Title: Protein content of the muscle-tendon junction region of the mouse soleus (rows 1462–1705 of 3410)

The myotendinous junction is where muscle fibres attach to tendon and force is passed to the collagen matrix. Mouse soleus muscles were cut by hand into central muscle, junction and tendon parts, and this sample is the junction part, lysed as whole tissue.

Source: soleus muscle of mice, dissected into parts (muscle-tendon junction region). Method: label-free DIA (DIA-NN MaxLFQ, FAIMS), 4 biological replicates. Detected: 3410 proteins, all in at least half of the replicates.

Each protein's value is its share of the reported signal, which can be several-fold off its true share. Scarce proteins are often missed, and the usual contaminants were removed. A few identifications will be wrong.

Protein sel-1 homolog 1 (Sel1l) [Q9Z2G6]: 36 ppm; Oligoribonuclease, mitochondrial (Rexo2) [Q9D8S4]: 36 ppm; Fibulin-1 (Fbln1) [Q08879]: 36 ppm; Transmembrane anterior posterior transformation protein 1 (Tapt1) [Q4VBD2]: 36 ppm; BolA-like protein 1 (Bola1) [Q9D8S9]: 36 ppm; DnaJ homolog subfamily C member 3 (Dnajc3) [Q91YW3]: 36 ppm; 3-oxoacyl-[acyl-carrier-protein] reductase (Cbr4) [Q91VT4]: 36 ppm; Alpha-synuclein (Snca) [O55042]: 36 ppm; 1-acyl-sn-glycerol-3-phosphate acyltransferase gamma (Agpat3) [Q9D517]: 35 ppm; E3 ubiquitin-protein ligase HUWE1 (Huwe1) [Q7TMY8]: 35 ppm; Vesicle transport protein USE1 (Use1) [Q9CQ56]: 35 ppm; Serine/threonine-protein phosphatase 2A activator (Ptpa) [P58389]: 35 ppm; Large ribosomal subunit protein uL24m (Mrpl24) [Q9CQ06]: 35 ppm; Casein kinase II subunit alpha (Csnk2a1) [Q60737]: 35 ppm; Intersectin-1 (Itsn1) [Q9Z0R4]: 35 ppm; Phosphorylase b kinase regulatory subunit alpha, skeletal muscle isoform (Phka1) [P18826]: 35 ppm; Eukaryotic translation initiation factor 2 subunit 1 (Eif2s1) [Q6ZWX6]: 35 ppm; Eukaryotic translation initiation factor 1 (Eif1/Eif1b) [P48024]: 35 ppm; U6 snRNA-associated Sm-like protein LSm7 (Lsm7) [Q9CQQ8]: 35 ppm; Sickle tail protein (Skt) [A2AQ25]: 35 ppm; Sodium/potassium-transporting ATPase subunit beta-3 (Atp1b3) [P97370]: 35 ppm; Beta-2-glycoprotein 1 (Apoh) [Q01339]: 35 ppm; RNA-binding protein with serine-rich domain 1 (Rnps1) [Q99M28]: 35 ppm; Cullin-2 (Cul2) [Q9D4H8]: 35 ppm; Prostaglandin E synthase 2 (Ptges2) [Q8BWM0]: 35 ppm; NLR family member X1 (Nlrx1) [Q3TL44]: 35 ppm.
Iron-sulfur cluster co-chaperone protein HscB (Hscb) [Q8K3A0]: 35 ppm; Alpha-centractin (Actr1a) [P61164]: 35 ppm; Caveolin-2 (Cav2) [Q9WVC3]: 35 ppm; Gamma-glutamylcyclotransferase (Ggct) [Q9D7X8]: 35 ppm; Transforming protein RhoA (Rhoa) [Q9QUI0]: 35 ppm; Inositol monophosphatase 2 (Impa2) [Q91UZ5]: 35 ppm; Transcriptional coactivator YAP1 (Yap1) [P46938]: 35 ppm; Large ribosomal subunit protein eL14 (Rpl14) [Q9CR57]: 34 ppm; Heat shock protein 105 kDa (Hsph1) [Q61699]: 34 ppm; Aminoacylase-1 (Acy1) [Q99JW2]: 34 ppm; 5'-AMP-activated protein kinase subunit beta-2 (Prkab2) [Q6PAM0]: 34 ppm; V-type proton ATPase subunit B, brain isoform (Atp6v1b2) [P62814]: 34 ppm; Mitochondrial potassium channel ATP-binding subunit (Abcb8) [Q9CXJ4]: 34 ppm; Actin-related protein 3 (Actr3) [Q99JY9]: 34 ppm; Protein tyrosine phosphatase type IVA 2 (Ptp4a2) [O70274]: 34 ppm; Bifunctional phosphoribosylaminoimidazole carboxylase/phosphoribosylaminoimidazole succinocarboxamide synthetase (Paics) [Q9DCL9]: 34 ppm; Vesicle-associated membrane protein 8 (Vamp8) [O70404]: 34 ppm; Charged multivesicular body protein 4b (Chmp4b) [Q9D8B3]: 34 ppm; Dynamin-2 (Dnm2) [P39054]: 34 ppm; IgG receptor FcRn large subunit p51 (Fcgrt) [Q61559]: 34 ppm; Lactadherin (Mfge8) [P21956]: 34 ppm; Lysophosphatidic acid phosphatase type 6 (Acp6) [Q8BP40]: 34 ppm; ATP-dependent RNA helicase A (Dhx9) [O70133]: 34 ppm; E3 SUMO-protein ligase RanBP2 (Ranbp2) [Q9ERU9]: 34 ppm; Glutamate--cysteine ligase regulatory subunit (Gclm) [O09172]: 34 ppm; Dual specificity mitogen-activated protein kinase kinase 4 (Map2k4) [P47809]: 34 ppm.
Small ribosomal subunit protein mS29 (Dap3) [Q9ER88]: 34 ppm; UV excision repair protein RAD23 homolog A (Rad23a) [P54726]: 34 ppm; Protein FAM98B (Fam98b) [Q80VD1]: 34 ppm; 17S U2 SnRNP complex component HTATSF1 (Htatsf1) [Q8BGC0]: 34 ppm; Ester hydrolase C11orf54 homolog (Q91V76): 34 ppm; Fibronectin (Fn1) [P11276]: 34 ppm; Synaptobrevin homolog YKT6 (Ykt6) [Q9CQW1]: 33 ppm; Pre-mRNA-splicing factor RBM22 (Rbm22) [Q8BHS3]: 33 ppm; Eukaryotic translation elongation factor 1 epsilon-1 (Eef1e1) [Q9D1M4]: 33 ppm; Prostamide/prostaglandin F synthase (Prxl2b) [Q9DB60]: 33 ppm; Selenide, water dikinase 1 (Sephs1) [Q8BH69]: 33 ppm; Purkinje cell protein 4-like protein 1 (Pcp4l1) [Q6W8Q3]: 33 ppm; Histone-binding protein RBBP7 (Rbbp7) [Q60973]: 33 ppm; Serine hydrolase RBBP9 (Rbbp9) [O88851]: 33 ppm; Cingulin (Cgn) [P59242]: 33 ppm; Splicing factor U2AF 65 kDa subunit (U2af2) [P26369]: 33 ppm; Phosphatidylinositol-3-phosphatase SAC1 (Sacm1l) [Q9EP69]: 33 ppm; Protein kinase C alpha type (Prkca) [P20444]: 33 ppm; Small ribosomal subunit protein mS25 (Mrps25) [Q9D125]: 33 ppm; Inter alpha-trypsin inhibitor, heavy chain 4 (Itih4) [A6X935]: 33 ppm; Beta-2-syntrophin (Sntb2) [Q61235]: 33 ppm; Protein phosphatase 1 regulatory subunit 12A (Ppp1r12a) [Q9DBR7]: 33 ppm; FYVE and coiled-coil domain-containing protein 1 (Fyco1) [Q8VDC1]: 33 ppm; Developmentally-regulated GTP-binding protein 1 (Drg1) [P32233]: 33 ppm; FAS-associated death domain protein (Fadd) [Q61160]: 33 ppm; Thimet oligopeptidase (Thop1) [Q8C1A5]: 33 ppm.
Protein AMBP (Ambp) [Q07456]: 33 ppm; Lipoyl synthase, mitochondrial (Lias) [Q99M04]: 32 ppm; Malonyl-CoA-acyl carrier protein transacylase, mitochondrial (Mcat) [Q8R3F5]: 32 ppm; Heterogeneous nuclear ribonucleoprotein A/B (Hnrnpab) [Q99020]: 32 ppm; Large ribosomal subunit protein bL27m (Mrpl27) [Q99N92]: 32 ppm; Glutaminase kidney isoform, mitochondrial (Gls) [D3Z7P3]: 32 ppm; Reticulocalbin-1 (Rcn1) [Q05186]: 32 ppm; Magnesium-dependent phosphatase 1 (Mdp1) [Q9D967]: 32 ppm; Damage-control phosphatase ARMT1 (Armt1) [A6H630]: 32 ppm; Extended synaptotagmin-2 (Esyt2) [Q3TZZ7]: 32 ppm; Sodium channel regulatory subunit beta-4 (Scn4b) [Q7M729]: 32 ppm; B-cell receptor-associated protein 29 (Bcap29) [Q61334]: 32 ppm; Smoothelin (Smtn) [Q921U8]: 32 ppm; Ubiquitin-conjugating enzyme E2 H (Ube2h) [P62257]: 32 ppm; Phosphatidate phosphatase LPIN1 (Lpin1) [Q91ZP3]: 32 ppm; Heterogeneous nuclear ribonucleoprotein H2 (Hnrnph2) [P70333]: 32 ppm; Inositol 1,4,5-trisphosphate-gated calcium channel ITPR1 (Itpr1) [P11881]: 32 ppm; Caprin-1 (Caprin1) [Q60865]: 32 ppm; Nestin (Nes) [Q6P5H2]: 32 ppm; BUB3-interacting and GLEBS motif-containing protein ZNF207 (Znf207) [Q9JMD0]: 32 ppm; Biliverdin reductase A (Blvra) [Q9CY64]: 32 ppm; NudC domain-containing protein 3 (Nudcd3) [Q8R1N4]: 32 ppm; AMP deaminase 3 (Ampd3) [O08739]: 32 ppm; Importin subunit alpha-5 (Kpna1) [Q60960]: 31 ppm; Dystonin (Dst) [Q91ZU6]: 31 ppm; Neurofilament light polypeptide (Nefl) [P08551]: 31 ppm.
T-complex protein 1 subunit alpha (Tcp1) [P11983]: 31 ppm; Mitochondrial-processing peptidase subunit beta (Pmpcb) [Q9CXT8]: 31 ppm; Translation initiation factor eIF2B subunit alpha (Eif2b1) [Q99LC8]: 31 ppm; Thioredoxin-related transmembrane protein 4 (Tmx4) [Q8C0L0]: 31 ppm; Carbonic anhydrase 14 (Ca14) [Q9WVT6]: 31 ppm; Mitochondrial pyruvate carrier 2 (Mpc2) [Q9D023]: 31 ppm; Large ribosomal subunit protein mL49 (Mrpl49) [Q9CQ40]: 31 ppm; Argininosuccinate lyase (Asl) [Q91YI0]: 31 ppm; Mammalian ependymin-related protein 1 (Epdr1) [Q99M71]: 31 ppm; Collagen alpha-6(VI) chain (Col6a6) [Q8C6K9]: 31 ppm; Reticulon-1 (Rtn1) [Q8K0T0]: 31 ppm; Spectrin alpha chain, erythrocytic 1 (Spta1) [P08032]: 31 ppm; Small ribosomal subunit protein eS27 (Rps27) [Q6ZWU9]: 31 ppm; Cytoplasmic dynein 1 intermediate chain 2 (Dync1i2) [O88487]: 31 ppm; Ribosomal protein S6 kinase alpha-3 (Rps6ka3) [P18654]: 31 ppm; Myosin light chain kinase, smooth muscle (Mylk) [Q6PDN3]: 31 ppm; Ubiquitin carboxyl-terminal hydrolase isozyme L5 (Uchl5) [Q9WUP7]: 31 ppm; Mitochondrial inner membrane protein OXA1L (Oxa1l) [Q8BGA9]: 31 ppm; RAC-beta serine/threonine-protein kinase (Akt2) [Q60823]: 31 ppm; ATP-citrate synthase (Acly) [Q91V92]: 31 ppm; Ras GTPase-activating protein-binding protein 1 (G3bp1) [P97855]: 31 ppm; Charged multivesicular body protein 1B2 (Chmp1b2) [Q9CQD4]: 31 ppm; Large ribosomal subunit protein uL30-like 1 (Rpl7l1) [Q9D8M4]: 31 ppm; Tight junction protein 1 (Tjp1) [P39447]: 31 ppm; Protein GPR108 (Gpr108) [Q91WD0]: 31 ppm; SPRY domain-containing protein 4 (Spryd4) [Q91WK1]: 31 ppm.
V-type proton ATPase subunit G 1 (Atp6v1g1) [Q9CR51]: 31 ppm; 4'-phosphopantetheine phosphatase (Pank4) [Q80YV4]: 31 ppm; ATP-dependent RNA helicase DDX3X (Ddx3x) [Q62167]: 30 ppm; Ubiquitin-conjugating enzyme E2 Z (Ube2z) [Q3UE37]: 30 ppm; Endoplasmic reticulum-Golgi intermediate compartment protein 3 (Ergic3) [Q9CQE7]: 30 ppm; Dynein light chain 2, cytoplasmic (Dynll2) [Q9D0M5]: 30 ppm; Cytoskeleton-associated protein 5 (Ckap5) [A2AGT5]: 30 ppm; Endothelial differentiation-related factor 1 (Edf1) [Q9JMG1]: 30 ppm; Dehydrogenase/reductase SDR family member 1 (Dhrs1) [Q99L04]: 30 ppm; 5'-AMP-activated protein kinase subunit gamma-1 (Prkag1) [O54950]: 30 ppm; Complement component 1 Q subcomponent-binding protein, mitochondrial (C1qbp) [O35658]: 30 ppm; Mitogen-activated protein kinase 12 (Mapk12) [O08911]: 30 ppm; m7GpppX diphosphatase (Dcps) [Q9DAR7]: 30 ppm; Disabled homolog 2 (Dab2) [P98078]: 30 ppm; Tumor susceptibility gene 101 protein (Tsg101) [Q61187]: 30 ppm; N-acetylated-alpha-linked acidic dipeptidase 2 (Naalad2) [Q9CZR2]: 30 ppm; Guanine nucleotide-binding protein subunit alpha-11 (Gna11) [P21278]: 30 ppm; Cullin-3 (Cul3) [Q9JLV5]: 30 ppm; Thioredoxin reductase 2, mitochondrial (Txnrd2) [Q9JLT4]: 30 ppm; Cerebral dopamine neurotrophic factor (Cdnf) [Q8CC36]: 30 ppm; Vitamin D-binding protein (Gc) [P21614]: 30 ppm; LRP chaperone MESD (Mesd) [Q9ERE7]: 30 ppm; Lysophosphatidylserine lipase ABHD12 (Abhd12) [Q99LR1]: 30 ppm; Serine protease HTRA1 (Htra1) [Q9R118]: 30 ppm; Alpha-adducin (Add1) [Q9QYC0]: 30 ppm; CD151 antigen (Cd151) [O35566]: 29 ppm.
Mitochondrial import inner membrane translocase subunit Tim13 (Timm13) [P62075]: 29 ppm; Methionine aminopeptidase 1 (Metap1) [Q8BP48]: 29 ppm; Ribose-phosphate pyrophosphokinase 1 (Prps1) [Q9D7G0]: 29 ppm; Ragulator complex protein LAMTOR2 (Lamtor2) [Q9JHS3]: 29 ppm; Microtubule-associated protein 1B (Map1b) [P14873]: 29 ppm; Large ribosomal subunit protein mL43 (Mrpl43) [Q99N89]: 29 ppm; Ataxin-2-like protein (Atxn2l) [Q7TQH0]: 29 ppm; Myoferlin (Myof) [Q69ZN7]: 29 ppm; CDK5 regulatory subunit-associated protein 3 (Cdk5rap3) [Q99LM2]: 29 ppm; Tubulin beta-2A chain (Tubb2a/Tubb2b) [Q7TMM9]: 29 ppm; UDP-N-acetylglucosamine--peptide N-acetylglucosaminyltransferase 110 kDa subunit (Ogt) [Q8CGY8]: 29 ppm; Mitogen-activated protein kinase 14 (Mapk14) [P47811]: 29 ppm; Acylamino-acid-releasing enzyme (Apeh) [Q8R146]: 29 ppm; Flotillin-1 (Flot1) [O08917]: 29 ppm; Ubiquitin recognition factor in ER-associated degradation protein 1 (Ufd1) [P70362]: 29 ppm; Tudor domain-containing protein 3 (Tdrd3) [Q91W18]: 29 ppm; TIP41-like protein (Tiprl) [Q8BH58]: 29 ppm; Large ribosomal subunit protein mL53 (Mrpl53) [Q9D1H8]: 29 ppm; Adipocyte enhancer-binding protein 1 (Aebp1) [Q640N1]: 29 ppm; AP-2 complex subunit mu (Ap2m1) [P84091]: 29 ppm; Tumor protein D54 (Tpd52l2) [Q9CYZ2]: 29 ppm; Coronin-1B (Coro1b) [Q9WUM3]: 28 ppm; Pyridoxal kinase (Pdxk) [Q8K183]: 28 ppm; Adenosine 5'-monophosphoramidase HINT1 (Hint1) [P70349]: 28 ppm; Striatin-interacting protein 1 (Strip1) [Q8C079]: 28 ppm; Ras-related protein Rab-6A (Rab6a/Rab6b) [P35279]: 28 ppm.
ATP-dependent RNA helicase DDX19A (Ddx19a) [Q61655]: 28 ppm; Ribonuclease inhibitor (Rnh1) [Q91VI7]: 28 ppm; Thioredoxin reductase-like selenoprotein T (Selenot) [P62342]: 28 ppm; Palmdelphin (Palmd) [Q9JHU2]: 28 ppm; Poly(A) RNA polymerase, mitochondrial (Mtpap) [Q9D0D3]: 28 ppm; Cytosolic purine 5'-nucleotidase (Nt5c2) [Q3V1L4]: 28 ppm; Ubiquitin-fold modifier-conjugating enzyme 1 (Ufc1) [Q9CR09]: 28 ppm; Copper homeostasis protein cutC homolog (Cutc) [Q9D8X1]: 28 ppm; Developmentally-regulated GTP-binding protein 2 (Drg2) [Q9QXB9]: 28 ppm; Gamma-tubulin complex component 3 (Tubgcp3) [P58854]: 28 ppm; Pre-mRNA-processing factor 40 homolog A (Prpf40a) [Q9R1C7]: 28 ppm; Large ribosomal subunit protein uL30m (Mrpl30) [Q9D7N6]: 28 ppm; Polyribonucleotide nucleotidyltransferase 1, mitochondrial (Pnpt1) [Q8K1R3]: 28 ppm; Inter-alpha-trypsin inhibitor heavy chain H5 (Itih5) [Q8BJD1]: 28 ppm; Metalloreductase STEAP3 (Steap3) [Q8CI59]: 28 ppm; Eukaryotic translation initiation factor 3 subunit F (Eif3f) [Q9DCH4]: 28 ppm; Clustered mitochondria protein homolog (Cluh) [Q5SW19]: 28 ppm; Transmembrane protein 43 (Tmem43) [Q9DBS1]: 28 ppm; Peptidyl-prolyl cis-trans isomerase-like 1 (Ppil1) [Q9D0W5]: 28 ppm; Malonate--CoA ligase ACSF3, mitochondrial (Acsf3) [Q3URE1]: 28 ppm; Small ribosomal subunit protein mS27 (Mrps27) [Q8BK72]: 28 ppm; Host cell factor 1 (Hcfc1) [Q61191]: 28 ppm; Aminopeptidase B (Rnpep) [Q8VCT3]: 28 ppm; Ubiquitin-like protein 4A (Ubl4a) [P21126]: 27 ppm; Phospholipase A-2-activating protein (Plaa) [P27612]: 27 ppm; EMILIN-1 (Emilin1) [Q99K41]: 27 ppm.
Cullin-4A (Cul4a) [Q3TCH7]: 27 ppm; Transcription elongation factor A protein 1 (Tcea1) [P10711]: 27 ppm; Plasma membrane calcium-transporting ATPase 1 (Atp2b1) [G5E829]: 27 ppm; Electron transfer flavoprotein regulatory factor 1 (Etfrf1) [Q91V16]: 27 ppm; CCA tRNA nucleotidyltransferase 1, mitochondrial (Trnt1) [Q8K1J6]: 27 ppm; DnaJ homolog subfamily B member 5 (Dnajb5) [O89114]: 27 ppm; COP9 signalosome complex subunit 2 (Cops2) [P61202]: 27 ppm; Nischarin (Nisch) [Q80TM9]: 27 ppm; Ras-related protein Rab-8A (Rab8a) [P55258]: 27 ppm; Serine/threonine-protein phosphatase CPPED1 (Cpped1) [Q8BFS6]: 27 ppm; Ubiquitin thioesterase OTUB1 (Otub1) [Q7TQI3]: 27 ppm; mRNA export factor (Rae1) [Q8C570]: 27 ppm; Cytochrome c oxidase copper chaperone (Cox17) [P56394]: 27 ppm; Glutaredoxin-related protein 5, mitochondrial (Glrx5) [Q80Y14]: 27 ppm; Proteolipid protein 2 (Plp2) [Q9R1Q7]: 27 ppm; Metalloendopeptidase OMA1, mitochondrial (Oma1) [Q9D8H7]: 27 ppm; Protein flightless-1 homolog (Flii) [Q9JJ28]: 27 ppm; Saccharopine dehydrogenase-like oxidoreductase (Sccpdh) [Q8R127]: 27 ppm; Serine/arginine-rich splicing factor 5 (Srsf5) [O35326]: 27 ppm; Ubiquitin carboxyl-terminal hydrolase 13 (Usp13) [Q5BKP2]: 27 ppm; GTPase IMAP family member 4 (Gimap4) [Q99JY3]: 27 ppm; Alpha-mannosidase 2C1 (Man2c1) [Q91W89]: 27 ppm; Cardiac-enriched FHL2-interacting protein (CEFIP) [D3Z1D3]: 27 ppm; Nuclear migration protein nudC (Nudc) [O35685]: 27 ppm; Liprin-alpha-3 (Ppfia3) [P60469]: 27 ppm; Probable ATP-dependent RNA helicase DDX6 (Ddx6) [P54823]: 27 ppm.
Cytoplasmic dynein 1 light intermediate chain 2 (Dync1li2) [Q6PDL0]: 27 ppm; Cyclic AMP-dependent transcription factor ATF-1 (Atf1/Creb1) [P81269]: 27 ppm; Phosphatidylinositol 3,4,5-trisphosphate 5-phosphatase 2 (Inppl1) [Q6P549]: 27 ppm; MAP kinase-activated protein kinase 2 (Mapkapk2) [P49138]: 27 ppm; Ras-related protein Rab-14 (Rab14) [Q91V41]: 27 ppm; Ras-related protein Rab-21 (Rab21) [P35282]: 27 ppm; Secretory carrier-associated membrane protein 1 (Scamp1) [Q8K021]: 27 ppm; Protein arginine N-methyltransferase 1 (Prmt1) [Q9JIF0]: 27 ppm; Rho guanine nucleotide exchange factor 7 (Arhgef7) [Q9ES28]: 27 ppm; Toll-interacting protein (Tollip) [Q9QZ06]: 27 ppm.